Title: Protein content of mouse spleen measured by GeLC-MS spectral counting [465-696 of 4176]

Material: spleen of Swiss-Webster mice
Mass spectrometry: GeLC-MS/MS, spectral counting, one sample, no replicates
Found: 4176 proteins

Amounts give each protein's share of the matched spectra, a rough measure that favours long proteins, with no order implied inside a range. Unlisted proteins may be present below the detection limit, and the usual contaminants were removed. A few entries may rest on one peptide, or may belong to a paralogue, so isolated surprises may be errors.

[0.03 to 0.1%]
{"Gene": "5830443L24Rik", "Description": "guanylate binding protein 8"}
{"Gene": "Abce1", "Description": "ATP-binding cassette sub-family E member 1"}
{"Gene": "Abcf1", "Description": "ATP-binding cassette sub-family F member 1"}
{"Gene": "Aco1", "Description": "Cytoplasmic aconitate hydratase"}
{"Gene": "Actr2", "Description": "Actin-related protein 2"}
{"Gene": "Add1", "Description": "Alpha-adducin"}
{"Gene": "Adh5", "Description": "Alcohol dehydrogenase class-3"}
{"Gene": "Adsl", "Description": "Adenylosuccinate lyase"}
{"Gene": "Ahsa1", "Description": "Activator of 90 kDa heat shock protein ATPase homolog 1"}
{"Gene": "Ak2", "Description": "Adenylate kinase 2, mitochondrial"}
{"Gene": "Akr1b3", "Description": "Aldose reductase"}
{"Gene": "Aldh18a1", "Description": "Delta-1-pyrroline-5-carboxylate synthase"}
{"Gene": "Anp32e", "Description": "Acidic leucine-rich nuclear phosphoprotein 32 family member E"}
{"Gene": "Anxa2", "Description": "Annexin A2"}
{"Gene": "Ap1b1", "Description": "AP-1 complex subunit beta-1"}
{"Gene": "Ap1g1", "Description": "AP-1 complex subunit gamma-1"}
{"Gene": "Ap3b1", "Description": "AP-3 complex subunit beta-1"}
{"Gene": "Ap3d1", "Description": "AP-3 complex subunit delta-1"}
{"Gene": "Arap1", "Description": "Arf-GAP with Rho-GAP domain, ANK repeat and PH domain-containing protein 1"}
{"Gene": "Arcn1", "Description": "Coatomer subunit delta"}
{"Gene": "Arfgef2", "Description": "Brefeldin A-inhibited guanine nucleotide-exchange protein 2"}
{"Gene": "Arhgap1", "Description": "Rho GTPase-activating protein 1"}
{"Gene": "Arhgap25", "Description": "Rho GTPase-activating protein 25"}
{"Gene": "Arhgdia", "Description": "Rho GDP-dissociation inhibitor 1"}
{"Gene": "Arl6ip5", "Description": "PRA1 family protein 3"}
{"Gene": "Atp1a3", "Description": "Sodium/potassium-transporting ATPase subunit alpha-3"}
{"Gene": "Bin2", "Description": "Bridging integrator 2"}
{"Gene": "C1qbp", "Description": "Complement component 1 Q subcomponent-binding protein, mitochondrial"}
{"Gene": "C4b", "Description": "Complement C4-B"}
{"Gene": "Cald1", "Description": "caldesmon 1"}
{"Gene": "Capza2", "Description": "F-actin-capping protein subunit alpha-2"}
{"Gene": "Car1", "Description": "Carbonic anhydrase 1"}
{"Gene": "Cars", "Description": "Cysteinyl-tRNA synthetase, cytoplasmic"}
{"Gene": "Cat", "Description": "Catalase"}
{"Gene": "Cd22", "Description": "B-cell receptor CD22"}
{"Gene": "Cdc2a", "Description": "Cell division control protein 2 homolog"}
{"Gene": "Cfh", "Description": "Complement factor H"}
{"Gene": "Ckb", "Description": "Creatine kinase B-type"}
{"Gene": "Clic4", "Description": "Chloride intracellular channel protein 4"}
{"Gene": "Cmpk1", "Description": "UMP-CMP kinase"}
{"Gene": "Cnn2", "Description": "Calponin-2"}
{"Gene": "Cops4", "Description": "COP9 signalosome complex subunit 4"}
{"Gene": "Csde1", "Description": "Cold shock domain-containing protein E1"}
{"Gene": "Csk", "Description": "Tyrosine-protein kinase CSK"}
{"Gene": "Cul1", "Description": "Cullin-1"}
{"Gene": "Cul4b", "Description": "Cullin-4B"}
{"Gene": "Cybb", "Description": "NADPH oxidase 2"}
{"Gene": "Ddost", "Description": "Dolichyl-diphosphooligosaccharide--protein glycosyltransferase 48 kDa subunit"}
{"Gene": "Ddx3y", "Description": "ATP-dependent RNA helicase DDX3Y"}
{"Gene": "Ddx58", "Description": "Probable ATP-dependent RNA helicase DDX58"}
{"Gene": "Dhx29", "Description": "ATP-dependent RNA helicase DHX29"}
{"Gene": "Dnaja2", "Description": "DnaJ homolog subfamily A member 2"}
{"Gene": "Dnajc13", "Description": "DnaJ (Hsp40) homolog, subfamily C, member 13"}
{"Gene": "Dpysl3", "Description": "Dihydropyrimidinase-related protein 3"}
{"Gene": "Dst", "Description": "Dystonin"}
{"Gene": "Dstn", "Description": "Destrin"}
{"Gene": "Eftud2", "Description": "116 kDa U5 small nuclear ribonucleoprotein component"}
{"Gene": "Eif2c2", "Description": "Protein argonaute-2"}
{"Gene": "Eif2s3x", "Description": "Eukaryotic translation initiation factor 2 subunit 3, X-linked"}
{"Gene": "Eif3d", "Description": "Eukaryotic translation initiation factor 3 subunit D"}
{"Gene": "Eif3g", "Description": "Eukaryotic translation initiation factor 3 subunit G"}
{"Gene": "Eif3h", "Description": "Eukaryotic translation initiation factor 3 subunit H"}
{"Gene": "Eif3l", "Description": "Eukaryotic translation initiation factor 3 subunit L"}
{"Gene": "Eif4b", "Description": "Eukaryotic translation initiation factor 4B"}
{"Gene": "Eml4", "Description": "Echinoderm microtubule-associated protein-like 4"}
{"Gene": "Erp29", "Description": "Endoplasmic reticulum resident protein 29"}
{"Gene": "Etf1", "Description": "Eukaryotic peptide chain release factor subunit 1"}
{"Gene": "Etfa", "Description": "Electron transfer flavoprotein subunit alpha, mitochondrial"}
{"Gene": "Fam120a", "Description": "Constitutive coactivator of PPAR-gamma-like protein 1"}
{"Gene": "Fech", "Description": "Ferrochelatase, mitochondrial"}
{"Gene": "Fhod1", "Description": "FH1/FH2 domain-containing protein 1"}
{"Gene": "Fkbp15", "Description": "FK506-binding protein 15"}
{"Gene": "Flii", "Description": "Protein flightless-1 homolog"}
{"Gene": "Ftl2", "Description": "Ferritin light chain 2"}
{"Gene": "G6pdx", "Description": "Glucose-6-phosphate 1-dehydrogenase X"}
{"Gene": "Gapvd1", "Description": "GTPase-activating protein and VPS9 domain-containing protein 1"}
{"Gene": "Gars", "Description": "Glycyl-tRNA synthetase"}
{"Gene": "Gbp6", "Description": "Guanylate-binding protein 6"}
{"Gene": "Gimap4", "Description": "GTPase IMAP family member 4"}
{"Gene": "Gm10132", "Description": "60S ribosomal protein L23a"}
{"Gene": "Gm10145", "Description": "similar to LOC446231 protein"}
{"Gene": "Gm3531", "Description": "Transcription factor BTF3"}
{"Gene": "Gm5044", "Description": "hypothetical protein isoform 2"}
{"Gene": "Gnb1", "Description": "Guanine nucleotide-binding protein G(I)/G(S)/G(T) subunit beta-1"}
{"Gene": "Golga3", "Description": "Golgin subfamily A member 3"}
{"Gene": "Gpd2", "Description": "Glycerol-3-phosphate dehydrogenase, mitochondrial"}
{"Gene": "Gpi1", "Description": "Glucose-6-phosphate isomerase"}
{"Gene": "Gspt1", "Description": "Eukaryotic peptide chain release factor GTP-binding subunit ERF3A"}
{"Gene": "Hdgf", "Description": "Hepatoma-derived growth factor"}
{"Gene": "Hk1", "Description": "Hexokinase-1"}
{"Gene": "Hnrnpa0", "Description": "Heterogeneous nuclear ribonucleoprotein A0"}
{"Gene": "Hnrnpc", "Description": "Heterogeneous nuclear ribonucleoproteins C1/C2"}
{"Gene": "Hnrnph2", "Description": "Heterogeneous nuclear ribonucleoprotein H2"}
{"Gene": "Hnrnpr", "Description": "Putative uncharacterized protein"}
{"Gene": "Hnrnpul1", "Description": "Heterogeneous nuclear ribonucleoprotein U-like protein 1"}
{"Gene": "Hnrnpul2", "Description": "Heterogeneous nuclear ribonucleoprotein U-like protein 2"}
{"Gene": "Hprt1", "Description": "Hypoxanthine-guanine phosphoribosyltransferase"}
{"Gene": "Hpx", "Description": "Hemopexin"}
{"Gene": "Idh1", "Description": "Isocitrate dehydrogenase [NADP] cytoplasmic"}
{"Gene": "Idh2", "Description": "Isocitrate dehydrogenase [NADP], mitochondrial"}
{"Gene": "Ifi30", "Description": "Gamma-interferon-inducible lysosomal thiol reductase"}
{"Gene": "Igf2r", "Description": "Cation-independent mannose-6-phosphate receptor"}
{"Gene": "Ikbkap", "Description": "Elongator complex protein 1"}
{"Gene": "Impdh2", "Description": "Inosine-5'-monophosphate dehydrogenase 2"}
{"Gene": "Ipo9", "Description": "Importin-9"}
{"Gene": "Itgb3", "Description": "Integrin beta-3"}
{"Gene": "Itpr1", "Description": "Inositol 1,4,5-trisphosphate-gated calcium channel ITPR1"}
{"Gene": "Itpr2", "Description": "Inositol 1,4,5-trisphosphate-gated calcium channel ITPR2"}
{"Gene": "Kif15", "Description": "Kinesin-like protein KIF15"}
{"Gene": "Kif4", "Description": "Chromosome-associated kinesin KIF4"}
{"Gene": "Larp1", "Description": "La-related protein 1"}
{"Gene": "Letm1", "Description": "Mitochondrial proton/calcium exchanger protein"}
{"Gene": "LOC100044900", "Description": "SUMO-conjugating enzyme UBC9"}
{"Gene": "LOC100045999", "Description": "GTP-binding nuclear protein Ran"}
{"Gene": "LOC100046213", "Description": "Histone H2B type 1-F/J/L"}
{"Gene": "LOC100047429", "Description": "ATP synthase subunit O, mitochondrial"}
{"Gene": "Lonp1", "Description": "Lon protease homolog, mitochondrial"}
{"Gene": "Man2a1", "Description": "Alpha-mannosidase 2"}
{"Gene": "Mapk1", "Description": "Mitogen-activated protein kinase 1"}
{"Gene": "Mapre1", "Description": "Microtubule-associated protein RP/EB family member 1"}
{"Gene": "Mat2a", "Description": "S-adenosylmethionine synthase isoform type-2"}
{"Gene": "Mela", "Description": "Envelope protein"}
{"Gene": "Metap2", "Description": "Methionine aminopeptidase 2"}
{"Gene": "Mpp1", "Description": "55 kDa erythrocyte membrane protein"}
{"Gene": "Msh2", "Description": "DNA mismatch repair protein Msh2"}
{"Gene": "Mycbp2", "Description": "E3 ubiquitin-protein ligase MYCBP2"}
{"Gene": "Myo1g", "Description": "Unconventional myosin-Ig"}
{"Gene": "Nap1l4", "Description": "Nucleosome assembly protein 1-like 4"}
{"Gene": "Narg1", "Description": "NMDA receptor-regulated protein 1"}
{"Gene": "Nars", "Description": "Asparaginyl-tRNA synthetase, cytoplasmic"}
{"Gene": "Nedd4", "Description": "E3 ubiquitin-protein ligase NEDD4"}
{"Gene": "Nomo1", "Description": "BOS complex subunit NOMO1"}
{"Gene": "Nsf", "Description": "Vesicle-fusing ATPase"}
{"Gene": "Nup205", "Description": "nucleoporin 205"}
{"Gene": "Nup93", "Description": "Nuclear pore complex protein Nup93"}
{"Gene": "Oat", "Description": "Ornithine aminotransferase, mitochondrial"}
{"Gene": "Parp1", "Description": "Poly [ADP-ribose] polymerase 1"}
{"Gene": "Parp14", "Description": "Protein mono-ADP-ribosyltransferase PARP14"}
{"Gene": "Pcx", "Description": "Putative uncharacterized protein"}
{"Gene": "Pdia6", "Description": "Protein disulfide-isomerase A6"}
{"Gene": "Pfkl", "Description": "ATP-dependent 6-phosphofructokinase, liver type"}
{"Gene": "Pfkp", "Description": "ATP-dependent 6-phosphofructokinase, platelet type"}
{"Gene": "Pgam1", "Description": "Phosphoglycerate mutase 1"}
{"Gene": "Phgdh", "Description": "D-3-phosphoglycerate dehydrogenase"}
{"Gene": "Pik3r4", "Description": "Phosphoinositide 3-kinase regulatory subunit 4"}
{"Gene": "Polr2a", "Description": "DNA-directed RNA polymerase II subunit RPB1"}
{"Gene": "Ppa1", "Description": "Inorganic pyrophosphatase"}
{"Gene": "Ppib", "Description": "Peptidyl-prolyl cis-trans isomerase B"}
{"Gene": "Ppid", "Description": "Peptidyl-prolyl cis-trans isomerase D"}
{"Gene": "Ppm1g", "Description": "Protein phosphatase 1G"}
{"Gene": "Ppp1cc", "Description": "Serine/threonine-protein phosphatase PP1-gamma catalytic subunit"}
{"Gene": "Ppp2r1a", "Description": "Serine/threonine-protein phosphatase 2A 65 kDa regulatory subunit A alpha isoform"}
{"Gene": "Prdx3", "Description": "Thioredoxin-dependent peroxide reductase, mitochondrial"}
{"Gene": "Prkcb", "Description": "Protein kinase C beta type"}
{"Gene": "Prmt1", "Description": "Protein arginine N-methyltransferase 1"}
{"Gene": "Psma2", "Description": "Proteasome subunit alpha type-2"}
{"Gene": "Psmb1", "Description": "Proteasome subunit beta type-1"}
{"Gene": "Psmb2", "Description": "Proteasome subunit beta type-2"}
{"Gene": "Psmb4", "Description": "Proteasome subunit beta type-4"}
{"Gene": "Psmb5", "Description": "Proteasome subunit beta type-5"}
{"Gene": "Psmc3", "Description": "26S proteasome regulatory subunit 6A"}
{"Gene": "Psmc5", "Description": "26S proteasome regulatory subunit 8"}
{"Gene": "Psmc6", "Description": "26S proteasome regulatory subunit 10B"}
{"Gene": "Psmd12", "Description": "26S proteasome non-ATPase regulatory subunit 12"}
{"Gene": "Psmd13", "Description": "26S proteasome non-ATPase regulatory subunit 13"}
{"Gene": "Psmd6", "Description": "26S proteasome non-ATPase regulatory subunit 6"}
{"Gene": "Ptk2b", "Description": "Protein-tyrosine kinase 2-beta"}
{"Gene": "Pycard", "Description": "Apoptosis-associated speck-like protein containing a CARD"}
{"Gene": "Pygb", "Description": "Glycogen phosphorylase, brain form"}
{"Gene": "Rab10", "Description": "Ras-related protein Rab-10"}
{"Gene": "Rab3gap2", "Description": "Rab3 GTPase-activating protein non-catalytic subunit"}
{"Gene": "Rap1a", "Description": "Ras-related protein Rap-1A"}
{"Gene": "Rasa3", "Description": "Ras GTPase-activating protein 3"}
{"Gene": "Rasl2-9", "Description": "GTP-binding nuclear protein Ran, testis-specific isoform"}
{"Gene": "Raver1", "Description": "Ribonucleoprotein PTB-binding 1"}
{"Gene": "Rbbp7", "Description": "Histone-binding protein RBBP7"}
{"Gene": "Rcc2", "Description": "Protein RCC2"}
{"Gene": "Rod1", "Description": "Regulator of differentiation 1"}
{"Gene": "Rpa1", "Description": "Replication protein A 70 kDa DNA-binding subunit"}
{"Gene": "Rpl17", "Description": "Large ribosomal subunit protein uL22"}
{"Gene": "Rpl18a", "Description": "Large ribosomal subunit protein eL20"}
{"Gene": "Rplp0", "Description": "Large ribosomal subunit protein uL10"}
{"Gene": "Rps2", "Description": "Small ribosomal subunit protein uS5"}
{"Gene": "Ruvbl1", "Description": "RuvB-like 1"}
{"Gene": "Ruvbl2", "Description": "RuvB-like 2"}
{"Gene": "Samd9l", "Description": "Sterile alpha motif domain-containing protein 9-like"}
{"Gene": "Saps3", "Description": "Serine/threonine-protein phosphatase 6 regulatory subunit 3"}
{"Gene": "Sec23a", "Description": "Protein transport protein Sec23A"}
{"Gene": "Sec23b", "Description": "Protein transport protein Sec23B"}
{"Gene": "Sec23ip", "Description": "SEC23-interacting protein"}
{"Gene": "Selenbp2", "Description": "Selenium-binding protein 2"}
{"Gene": "Sept2", "Description": "Septin-2"}
{"Gene": "Sept7", "Description": "cell division cycle 10 homolog"}
{"Gene": "Sept9", "Description": "Septin-9"}
{"Gene": "Serpinb6a", "Description": "Serpin B6"}
{"Gene": "Serpinh1", "Description": "Serpin H1"}
{"Gene": "Slc25a12", "Description": "Electrogenic aspartate/glutamate antiporter SLC25A12, mitochondrial"}
{"Gene": "Slc3a2", "Description": "Amino acid transporter heavy chain SLC3A2"}
{"Gene": "Smc1a", "Description": "Structural maintenance of chromosomes protein 1A"}
{"Gene": "Smc3", "Description": "Structural maintenance of chromosomes protein 3"}
{"Gene": "Smg1", "Description": "Serine/threonine-protein kinase SMG1"}
{"Gene": "Sorl1", "Description": "Sortilin-related receptor"}
{"Gene": "Srp72", "Description": "signal recognition particle 72"}
{"Gene": "Ssb", "Description": "Lupus La protein homolog"}
{"Gene": "Stat5a", "Description": "Signal transducer and activator of transcription 5A"}
{"Gene": "Stk10", "Description": "Serine/threonine-protein kinase 10"}
{"Gene": "Stt3a", "Description": "Dolichyl-diphosphooligosaccharide--protein glycosyltransferase subunit STT3A"}
{"Gene": "Sucla2", "Description": "Succinate--CoA ligase [ADP-forming] subunit beta, mitochondrial"}
{"Gene": "Syncrip", "Description": "Heterogeneous nuclear ribonucleoprotein Q"}
{"Gene": "Syne1", "Description": "Nesprin-1"}
{"Gene": "Syne2", "Description": "Nesprin-2"}
{"Gene": "Tap1", "Description": "Antigen peptide transporter 1"}
{"Gene": "Tcof1", "Description": "Treacle protein"}
{"Gene": "Thop1", "Description": "Thimet oligopeptidase"}
{"Gene": "Tpi1", "Description": "Triosephosphate isomerase"}
{"Gene": "Ttll12", "Description": "Tubulin--tyrosine ligase-like protein 12"}
{"Gene": "Tubb1", "Description": "Tubulin beta-1 chain"}
{"Gene": "Ube1l", "Description": "Ubiquitin-activating enzyme E1-like"}
{"Gene": "Uqcrc1", "Description": "Cytochrome b-c1 complex subunit 1, mitochondrial"}
{"Gene": "Urod", "Description": "Uroporphyrinogen decarboxylase"}
{"Gene": "Uso1", "Description": "General vesicular transport factor p115"}
{"Gene": "Usp14", "Description": "Ubiquitin carboxyl-terminal hydrolase 14"}
{"Gene": "Utrn", "Description": "utrophin"}
{"Gene": "Vcam1", "Description": "Vascular cell adhesion protein 1"}
{"Gene": "Vim", "Description": "Vimentin"}
{"Gene": "Vwa5a", "Description": "von Willebrand factor A domain-containing protein 5A"}
{"Gene": "Wdhd1", "Description": "WD repeat and HMG-box DNA-binding protein 1"}
{"Gene": "Xpnpep1", "Description": "Xaa-Pro aminopeptidase 1"}
{"Gene": "Xpo4", "Description": "Exportin-4"}
{"Gene": "Xrn2", "Description": "5'-3' exoribonuclease 2"}
{"Gene": "Yars", "Description": "Tyrosyl-tRNA synthetase"}
{"Gene": "Ywhaq", "Description": "14-3-3 protein theta"}